# Cyb5r2 (NADH-cytochrome b5 reductase 2), Rattus norvegicus

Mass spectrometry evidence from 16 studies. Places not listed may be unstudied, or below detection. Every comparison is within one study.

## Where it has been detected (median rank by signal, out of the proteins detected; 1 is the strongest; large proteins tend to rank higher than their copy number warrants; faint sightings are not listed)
* trigeminal ganglion | #740 of 4800 (1 study)
* spermatids | #1200 of 4200 (1 study)
* spermatocytes | #1500 of 4300 (1 study)
* glomerulus | #1800 of 6200 (1 study)
* kidney | #2500 of 7600 (2 studies, 2300 to 2700)
* testis | #1800 of 2900 (3 studies, 1700 to 2300)
* lateral septum | #2400 of 3800 (1 study)
* spinal cord | #3100 of 6200 (3 studies, 1600 to 4400)
* kidney tubules | #3100 of 5900 (1 study)
* cerebellar white matter | #2900 of 4900 (1 study)
* neurointermediate lobe of pituitary | #3600 of 7400 (2 studies, 3400 to 3800)
* Sertoli cells | #2800 of 4400 (1 study)

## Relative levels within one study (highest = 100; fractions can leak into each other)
* testis 100, kidney 23, lung 15

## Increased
* NHE6 knockout vs wild type, in hippocampus of 8.5-month-old male rats: 1.7x (n=7)

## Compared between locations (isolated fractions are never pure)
* testis vs kidney, in Rattus norvegicus: 4.4x higher (n=4)